Cavia porcellus OLFML3 (Olfactomedin-like domain-containing protein)

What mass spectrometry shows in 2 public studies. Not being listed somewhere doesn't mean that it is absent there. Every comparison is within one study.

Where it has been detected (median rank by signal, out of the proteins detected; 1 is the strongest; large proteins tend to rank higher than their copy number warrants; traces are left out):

- sclera	rank 140 of 6100 (1 study)
- choroid	rank 810 of 6700 (1 study)

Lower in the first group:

- aortic constriction plus isoproterenol heart failure vs sham control — left ventricle free wall of guinea pig hearts — 1.7× (n=4)